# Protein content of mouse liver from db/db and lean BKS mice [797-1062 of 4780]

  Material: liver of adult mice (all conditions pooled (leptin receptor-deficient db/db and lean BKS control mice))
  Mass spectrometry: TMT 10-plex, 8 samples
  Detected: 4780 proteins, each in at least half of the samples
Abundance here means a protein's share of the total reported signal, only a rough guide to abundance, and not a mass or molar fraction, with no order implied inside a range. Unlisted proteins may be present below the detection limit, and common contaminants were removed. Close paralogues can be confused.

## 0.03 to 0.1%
gene	name
Abcc6	ATP-binding cassette sub-family C member 6
Abcg2	Broad substrate specificity ATP-binding cassette transporter ABCG2
Abhd14b	Putative protein-lysine deacylase ABHD14B
Acy1	Aminoacylase-1
Adh4	All-trans-retinol dehydrogenase [NAD(+)] ADH4
Adhfe1	Hydroxyacid-oxoacid transhydrogenase, mitochondrial
Alcam	CD166 antigen
Amt	Aminomethyltransferase, mitochondrial
Anpep	Aminopeptidase N
Anxa11	Annexin A11
Ap3d1	AP-3 complex subunit delta-1
Apmap	Adipocyte plasma membrane-associated protein
Apoe	Apolipoprotein E
Ascc3	Activating signal cointegrator 1 complex subunit 3
Atp2b1	Plasma membrane calcium-transporting ATPase 1
Atp6v1b2	V-type proton ATPase subunit B, brain isoform
Bsg	Basigin
Capn1	Calpain-1 catalytic subunit
Capn2	Calpain-2 catalytic subunit
Cbr1	Carbonyl reductase [NADPH] 1
Cbs	Cystathionine beta-synthase
Cgn	Cingulin
Cisd1	CDGSH iron-sulfur domain-containing protein 1
Cltb	Clathrin light chain B
Cnot1	CCR4-NOT transcription complex subunit 1
Col1a1	Collagen alpha-1(I) chain
Copg2	Coatomer subunit gamma-2
Cs	Citrate synthase, mitochondrial
Csde1	Cold shock domain-containing protein E1
Cul4a	Cullin-4A
Cyc1	Cytochrome c1, heme protein, mitochondrial
Cyfip1	Cytoplasmic FMR1-interacting protein 1
Cyp2j5	Cytochrome P450 2J5
Cyp4v2	Cytochrome P450 4V2
Dcaf8	DDB1- and CUL4-associated factor 8
Ddah1	N(G),N(G)-dimethylarginine dimethylaminohydrolase 1
Decr2	Peroxisomal 2,4-dienoyl-CoA reductase [(3E)-enoyl-CoA-producing]
Des	Desmin
Dnajc7	DnaJ homolog subfamily C member 7
Dnm2	Dynamin-2
Dpysl2	Dihydropyrimidinase-related protein 2
Eftud2	116 kDa U5 small nuclear ribonucleoprotein component
Eif3e	Eukaryotic translation initiation factor 3 subunit E
Eif3h	Eukaryotic translation initiation factor 3 subunit H
Emc1	ER membrane protein complex subunit 1
Epb41l2	Band 4.1-like protein 2
Eps15	Epidermal growth factor receptor substrate 15
Ero1b	ERO1-like protein beta
Etf1	Eukaryotic peptide chain release factor subunit 1
Fbl	rRNA 2'-O-methyltransferase fibrillarin
Fkbp5	Peptidyl-prolyl cis-trans isomerase FKBP5
Fkbp8	Peptidyl-prolyl cis-trans isomerase FKBP8
Gaa	Lysosomal alpha-glucosidase
Gars1	Glycine--tRNA ligase
Ggcx	Vitamin K-dependent gamma-carboxylase
Glg1	Golgi apparatus protein 1
Gna11	Guanine nucleotide-binding protein subunit alpha-11
Gna13	Guanine nucleotide-binding protein subunit alpha-13
Gnpnat1	Glucosamine 6-phosphate N-acetyltransferase
Grhpr	Glyoxylate reductase/hydroxypyruvate reductase
Gsr	Glutathione reductase, mitochondrial
Gstt3	Glutathione S-transferase theta-3
H2az2/H2az1	Histone H2A.V
Hmox2	Heme oxygenase 2
Hnrnpab	Heterogeneous nuclear ribonucleoprotein A/B
Hnrnpl	Heterogeneous nuclear ribonucleoprotein L
Hp1bp3	Heterochromatin protein 1-binding protein 3
Hsd17b10	3-hydroxyacyl-CoA dehydrogenase type-2
Hspa4l	Heat shock 70 kDa protein 4L
Igf2r	Cation-independent mannose-6-phosphate receptor
Ipo5	Importin-5
Isoc2a	Isochorismatase domain-containing protein 2A
Luc7l2	Putative RNA-binding protein Luc7-like 2
Mocos	Molybdenum cofactor sulfurase
Msn	Moesin
Msra	Mitochondrial peptide methionine sulfoxide reductase
Mtap	S-methyl-5'-thioadenosine phosphorylase
Mtarc1	Mitochondrial amidoxime-reducing component 1
Mtpn	Myotrophin
Myh14	Myosin-14
Myo1e	Unconventional myosin-Ie
Nampt	Nicotinamide phosphoribosyltransferase
Ndufa8	NADH dehydrogenase [ubiquinone] 1 alpha subcomplex subunit 8
Ndufv2	NADH dehydrogenase [ubiquinone] flavoprotein 2, mitochondrial
Nln	Neurolysin, mitochondrial
Nono	Non-POU domain-containing octamer-binding protein
Nop58	Nucleolar protein 58
Npepps	Puromycin-sensitive aminopeptidase
Nrdc	Nardilysin
Nup93	Nuclear pore complex protein Nup93
Oat	Ornithine aminotransferase, mitochondrial
Osbp	Oxysterol-binding protein 1
Pex1	Peroxisomal ATPase PEX1
Pgp	Glycerol-3-phosphate phosphatase
Pi4ka	Phosphatidylinositol 4-kinase alpha
Plaa	Phospholipase A-2-activating protein
Plbd1	Phospholipase B-like 1
Polr2a	DNA-directed RNA polymerase II subunit RPB1
Ppl	Periplakin
Ppp1cb	Serine/threonine-protein phosphatase PP1-beta catalytic subunit
Psma5	Proteasome subunit alpha type-5
Psma7	Proteasome subunit alpha type-7
Psmb7	Proteasome subunit beta type-7
Psmd6	26S proteasome non-ATPase regulatory subunit 6
Ptpn6	Tyrosine-protein phosphatase non-receptor type 6
Qprt	Nicotinate-nucleotide pyrophosphorylase [carboxylating]
Rack1	Small ribosomal subunit protein RACK1
Rhoa/Rhoc	Transforming protein RhoA
Rpl21	Large ribosomal subunit protein eL21
Rpl4	Large ribosomal subunit protein uL4
Rpl6	Large ribosomal subunit protein eL6
Rpl7	Large ribosomal subunit protein uL30
Rplp0	Large ribosomal subunit protein uL10
Rps10	Small ribosomal subunit protein eS10
Rps11	Small ribosomal subunit protein uS17
Rps17	Small ribosomal subunit protein eS17
Rps24	Small ribosomal subunit protein eS24
Rps27a/Ubb/Ubc	Ubiquitin-ribosomal protein eS31 fusion protein
Rps6	Small ribosomal subunit protein eS6
Ruvbl2	RuvB-like 2
Sec16a	Protein transport protein Sec16A
Sec24a	Protein transport protein Sec24A
Serbp1	SERPINE1 mRNA-binding protein 1
Serpinb6	Serpin B6
Sfxn1	Sideroflexin-1
Slc25a1	Tricarboxylate transport protein, mitochondrial
Slc25a12	Electrogenic aspartate/glutamate antiporter SLC25A12, mitochondrial
Slco1b2	Solute carrier organic anion transporter family member 1B2
Snrnp70	U1 small nuclear ribonucleoprotein 70 kDa
Sod1	Superoxide dismutase [Cu-Zn]
Sorbs1	Sorbin and SH3 domain-containing protein 1
Srsf1	Serine/arginine-rich splicing factor 1
Stat3	Signal transducer and activator of transcription 3
Stat5b	Signal transducer and activator of transcription 5B
Sult1a1	Sulfotransferase 1A1
Suox	Sulfite oxidase, mitochondrial
Syap1	Synapse-associated protein 1
Tardbp	TAR DNA-binding protein 43
Tecr	Very-long-chain enoyl-CoA reductase
Tpm1	Tropomyosin alpha-1 chain
Tpm4	Tropomyosin alpha-4 chain
Trim28	Transcription intermediary factor 1-beta
Ttc38	Tetratricopeptide repeat protein 38
Ttpa	Alpha-tocopherol transfer protein

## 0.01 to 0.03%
symbol	description
Acaa1b	3-ketoacyl-CoA thiolase B, peroxisomal
Acbd5	Acyl-CoA-binding domain-containing protein 5
Acot1/Acot2	Acyl-coenzyme A thioesterase 1
Akap9	A-kinase anchor protein 9
Ankfy1	Rabankyrin-5
Ap1g1	AP-1 complex subunit gamma-1
Arhgef12	Rho guanine nucleotide exchange factor 12
Birc6	Dual E2 ubiquitin-conjugating enzyme/E3 ubiquitin-protein ligase BIRC6
Blvra	Biliverdin reductase A
C8a	Complement component C8 alpha chain
Cab39	Calcium-binding protein 39
Cfb	Complement factor B
Chordc1	Cysteine and histidine-rich domain-containing protein 1
Clmn	Calmin
Clptm1	Putative lipid scramblase CLPTM1
Coa7	Cytochrome c oxidase assembly factor 7
Col6a2	Collagen alpha-2(VI) chain
Csk	Tyrosine-protein kinase CSK
Csnk2a1	Casein kinase II subunit alpha
Ctsb	Cathepsin B
Cul2	Cullin-2
Cyp51a1	Lanosterol 14-alpha demethylase
Dcxr	L-xylulose reductase
Ddi2	Protein DDI1 homolog 2
Dhx29	ATP-dependent RNA helicase DHX29
Dnaja1	DnaJ homolog subfamily A member 1
Dstn	Destrin
Echdc1	Ethylmalonyl-CoA decarboxylase
Eif2a	Eukaryotic translation initiation factor 2A
Eif4g2	Eukaryotic translation initiation factor 4 gamma 2
Eif5	Eukaryotic translation initiation factor 5
Enpp1	Ectonucleotide pyrophosphatase/phosphodiesterase family member 1
Entpd5	Ectonucleoside triphosphate diphosphohydrolase 5
Eps8l2	Epidermal growth factor receptor kinase substrate 8-like protein 2
Fndc3a	Fibronectin type-III domain-containing protein 3A
Gak	Cyclin-G-associated kinase
Gapvd1	GTPase-activating protein and VPS9 domain-containing protein 1
Gcc2	GRIP and coiled-coil domain-containing protein 2
Glrx5	Glutaredoxin-related protein 5, mitochondrial
Golga3	Golgin subfamily A member 3
Gstm3	Glutathione S-transferase Mu 3
Hars1	Histidine--tRNA ligase, cytoplasmic
Hdhd5	Haloacid dehalogenase-like hydrolase domain-containing 5
Hmgcs1	Hydroxymethylglutaryl-CoA synthase, cytoplasmic
Hnrnpul1	Heterogeneous nuclear ribonucleoprotein U-like protein 1
Hsd17b13	17-beta-hydroxysteroid dehydrogenase 13
Hsd17b2	Estradiol 17-beta-dehydrogenase 2
Iah1	Isoamyl acetate-hydrolyzing esterase 1 homolog
Ilf3	Interleukin enhancer-binding factor 3
Itga5	Integrin alpha-5
Itgb1	Integrin beta-1
Khsrp	Far upstream element-binding protein 2
Kyat1	Kynurenine--oxoglutarate transaminase 1
Kyat3	Kynurenine--oxoglutarate transaminase 3
Kynu	Kynureninase
Lamc1	Laminin subunit gamma-1
Lima1	LIM domain and actin-binding protein 1
Lpp	Lipoma-preferred partner homolog
Lrrc47	Leucine-rich repeat-containing protein 47
Lrrc59	Leucine-rich repeat-containing protein 59
Maoa	Amine oxidase [flavin-containing] A
Metap1	Methionine aminopeptidase 1
Mettl26	Methyltransferase-like 26
Mgll	Monoglyceride lipase
Mprip	Myosin phosphatase Rho-interacting protein
Mpst	3-mercaptopyruvate sulfurtransferase
Mrpl11	Large ribosomal subunit protein uL11m
Mrps22	Small ribosomal subunit protein mS22
Mrps27	Small ribosomal subunit protein mS27
Mtus1	Microtubule-associated tumor suppressor 1 homolog
Mylk	Myosin light chain kinase, smooth muscle
Nckap1	Nck-associated protein 1
Ndufb10	NADH dehydrogenase [ubiquinone] 1 beta subcomplex subunit 10
Nfs1	Cysteine desulfurase
Ngly1	Peptide-N(4)-(N-acetyl-beta-glucosaminyl)asparagine amidase
Nherf1	Na(+)/H(+) exchange regulatory cofactor NHE-RF1
Nhlrc2	NHL repeat-containing protein 2
Npm1	Nucleophosmin
Parp1	Poly [ADP-ribose] polymerase 1
Pfkm	ATP-dependent 6-phosphofructokinase, muscle type
Pfn1	Profilin-1
Pmm2	Phosphomannomutase 2
Ppp2ca	Serine/threonine-protein phosphatase 2A catalytic subunit alpha isoform
Ppp5c	Serine/threonine-protein phosphatase 5
Prdx3	Thioredoxin-dependent peroxide reductase, mitochondrial
Prdx5	Peroxiredoxin-5, mitochondrial
Prodh2	Hydroxyproline dehydrogenase
Prpf19	Pre-mRNA-processing factor 19
Prpf40a	Pre-mRNA-processing factor 40 homolog A
Psmb2	Proteasome subunit beta type-2
Psmb5	Proteasome subunit beta type-5
Rac1	Ras-related C3 botulinum toxin substrate 1
Rangap1	Ran GTPase-activating protein 1
Rbbp7	Histone-binding protein RBBP7
Rida	2-iminobutanoate/2-iminopropanoate deaminase
Rpl28	Large ribosomal subunit protein eL28
Rpl30	Large ribosomal subunit protein eL30
Sar1b	Small COPII coat GTPase SAR1B
Sec61a1/Sec61a2	Protein transport protein Sec61 subunit alpha isoform 1
Serpina1d	Alpha-1-antitrypsin 1-4
Sh3gl1	Endophilin-A2
Slmap	Sarcolemmal membrane-associated protein
Snx5	Sorting nexin-5
Srprb	Signal recognition particle receptor subunit beta
Tagln	Transgelin
Taok3	Serine/threonine-protein kinase TAO3
Tat	Tyrosine aminotransferase
Tbcb	Tubulin-folding cofactor B
Tcerg1	Transcription elongation regulator 1
Tdo2	Tryptophan 2,3-dioxygenase
Tfam	Transcription factor A, mitochondrial
Thop1	Thimet oligopeptidase
Tm9sf3	Transmembrane 9 superfamily member 3
Tmod3	Tropomodulin-3
Tor1aip1	Torsin-1A-interacting protein 1
Uchl5	Ubiquitin carboxyl-terminal hydrolase isozyme L5
Uqcrc2	Cytochrome b-c1 complex subunit 2, mitochondrial
Vapa	Vesicle-associated membrane protein-associated protein A
Vapb	Vesicle-associated membrane protein-associated protein B
Vps26b	Vacuolar protein sorting-associated protein 26B
Vps35l	VPS35 endosomal protein-sorting factor-like
Wars1	Tryptophan--tRNA ligase, cytoplasmic